Peptidylprolyl isomerase (FKBP11) in Sus scrofa [A0A287B5T6]

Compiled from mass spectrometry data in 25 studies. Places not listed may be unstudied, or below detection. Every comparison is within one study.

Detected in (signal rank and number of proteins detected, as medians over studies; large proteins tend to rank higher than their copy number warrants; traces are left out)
- pancreas  #44 of 6500 (2 studies, 9 to 80)
- pituitary gland  #200 of 6400 (1 study)
- breast  #120 of 2200 (1 study)
- endometrium  #220 of 5100 (1 study)
- artery  #220 of 2100 (1 study)
- pancreatic ductal organoids  #440 of 8300 (1 study)
- articular cartilage  #120 of 520 (1 study)
- kidney  #340 of 3300 (1 study)
- liver  #580 of 3700 (2 studies, 470 to 680)
- peripheral blood mononuclear cells  #710 of 2800 (1 study)
- right atrium  #1100 of 5200 (1 study)
- left atrium  #1100 of 5200 (1 study)
- lung  #1100 of 4600 (1 study)
- vocal fold  #650 of 1600 (1 study)
- IPEC-J2 cells (Sus scrofa with Salmonella enterica)  #780 of 2100 (1 study)
- lung  #1100 of 4200 (2 studies, 660 to 1600)
- glomerulus  #660 of 1400 (1 study)
- airway leukocytes  #960 of 2400 (1 study)
- granulosa cells  #1300 of 4300 (1 study)
- heart  #1000 of 2400 (1 study)
- small intestine submucosa  #820 of 1300 (1 study)
- sperm  #1000 of 1800 (1 study)
- IPEC-J2 cells  #1100 of 2000 (1 study)
- lung upper lobe  #1400 of 2900 (1 study)
- lung lower lobe  #1500 of 3200 (1 study)
- longissimus dorsi muscle  #2000 of 5100 (1 study)
- right ventricle  #2500 of 5000 (1 study)
- left ventricle  #2500 of 5000 (1 study)

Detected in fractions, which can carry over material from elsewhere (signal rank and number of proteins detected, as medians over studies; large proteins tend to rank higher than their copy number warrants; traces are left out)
- artery, decellularized extracellular matrix  #120 of 2400 (1 study)
- breast, decellularized extracellular matrix  #160 of 1300 (1 study)
- gastric parietal cells, stimulation-associated vesicles  #280 of 2400 (1 study)
- gastric parietal cells, tubulovesicles  #490 of 2400 (1 study)
- liver, microsomes  #460 of 1600 (1 study)

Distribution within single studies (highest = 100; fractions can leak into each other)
- right atrium 100, left atrium 96, right ventricle 23, left ventricle 19

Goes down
- 6 months vs 0 months old, small-body Lijiang pigs, in longissimus dorsi muscle of small-body Lijiang pigs: 2.1x (n=3)

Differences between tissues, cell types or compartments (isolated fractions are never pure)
- left atrium vs left ventricle, in heart tissue biopsies of pigs: 4.6x higher (n=3)
- right atrium vs right ventricle, in heart tissue biopsies of pigs: 4.4x higher (n=3)